EMB3004 Bifunctional 3-dehydroquinate dehydratase/shikimate dehydrogenase, chloroplastic in Arabidopsis thaliana

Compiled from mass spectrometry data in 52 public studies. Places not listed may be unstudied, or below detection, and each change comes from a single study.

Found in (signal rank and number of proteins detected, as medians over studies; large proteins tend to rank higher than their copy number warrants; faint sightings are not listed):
- cell suspension culture | rank 820 of 4800 (1 study)
- cultured cells | rank 870 of 3500 (3 studies, 640 to 920)
- seedling | rank 970 of 4000 (19 studies, middle half 900 to 1400)
- rosette | rank 990 of 3100 (4 studies, 880 to 1600)
- leaf epidermis (Arabidopsis thaliana with Fusarium graminearum) | rank 1100 of 3600 (1 study)
- leaf epidermis | rank 1100 of 3700 (1 study)
- whole plant | rank 1400 of 4600 (5 studies, 680 to 2200)
- root | rank 1500 of 5700 (6 studies, 1000 to 2800)
- leaf | rank 1200 of 3100 (8 studies, middle half 950 to 1300)
- seedling (Arabidopsis thaliana with Actinacidiphila bryophytorum) | rank 1100 of 2400 (1 study)
- seedling (Arabidopsis thaliana with Actinacidiphila cocklensis) | rank 1100 of 2400 (1 study)
- shoot | rank 1600 of 4400 (5 studies, 1200 to 2700)
- seed | rank 2100 of 7800 (1 study)
- dry seed | rank 1800 of 2800 (1 study)

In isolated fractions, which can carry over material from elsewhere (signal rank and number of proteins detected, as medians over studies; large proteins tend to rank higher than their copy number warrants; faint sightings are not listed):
- cotyledon, soluble fraction | rank 370 of 1800 (1 study)
- chloroplasts | rank 700 of 3700 (1 study)
- cell suspension culture, soluble fraction | rank 1000 of 6000 (1 study)

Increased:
- shoots of 14-day-old Arabidopsis thaliana seedlings grown on MS Gelzan plates | proUBQ10::sfGFP-MfnG (OMY-producing) vs wild type | 1.6-fold (n=3)

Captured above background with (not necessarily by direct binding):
- streptavidin pull-downs of biotinylated proteins from Arabidopsis thaliana seedlings | Turbo-FMT pull-down vs Turbo-YFP pull-down | quantified only in Turbo-FMT (n=3)